## 4-Aminohippuric acid

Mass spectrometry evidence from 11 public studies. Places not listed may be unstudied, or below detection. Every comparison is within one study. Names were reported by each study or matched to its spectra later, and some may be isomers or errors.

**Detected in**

  blood plasma (Homo sapiens) | 2 studies
  urine (Homo sapiens) | 2 studies
  feces (Homo sapiens) | 1 study
  saliva (Homo sapiens) | 1 study
  clear cell renal cell carcinoma (Homo sapiens) | 1 study
  kidney (Homo sapiens) | 1 study
  blood plasma (Mus musculus) | 1 study
  blood serum (Mus musculus) | 1 study
  feces (Mus musculus) | 1 study
  feces (Mus musculus with Limosilactobacillus reuteri) | 1 study
  blood plasma (Rattus norvegicus) | 1 study
  kidney (Rattus norvegicus) | 1 study
  white adipose tissue (Rattus norvegicus) | 1 study

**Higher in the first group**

  age 2 months vs birth [feces of infants and young children]: 1.7× (n=40)
  age 6 months vs birth [feces of infants and young children]: 1.6× (n=40)

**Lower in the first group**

  age 24 months vs birth [feces of infants and young children]: 5.6× (n=40)

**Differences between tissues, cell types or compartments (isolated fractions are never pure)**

  ccRCC tumour vs adjacent normal kidney, both sampled intraoperatively in vivo [Homo sapiens]: 5.7× lower (n=5)